## Xenopus laevis nup98l.L, Nuclear pore complex protein Nup98-Nup96

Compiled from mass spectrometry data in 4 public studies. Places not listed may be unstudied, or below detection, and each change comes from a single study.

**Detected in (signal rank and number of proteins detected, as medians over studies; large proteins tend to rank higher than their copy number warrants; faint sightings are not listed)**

oocytes	no. 1700 of 5100 (1 study)

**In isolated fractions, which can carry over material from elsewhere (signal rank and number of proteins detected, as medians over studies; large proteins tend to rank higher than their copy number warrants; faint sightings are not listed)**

egg extract, chromatin	no. 47 of 840 (2 studies, 37 to 57)
egg extract, sucrose gradient fraction	no. 570 of 2000 (1 study)

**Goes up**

sucrose gradient fraction 10 of interphase egg extract from Xenopus laevis; Ran-L43E and PEG 3350 (lamin assembly conditions) vs buffer only: 7.7-fold (n=3)

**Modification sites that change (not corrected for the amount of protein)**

S496 phosphorylation (A0A8J1MBF8): progesterone-matured Xenopus laevis oocytes injected with HA-TRIM21 mRNA; Gwl depletion vs control antibody, at germinal vesicle breakdown: 7.1-fold lower (n=5)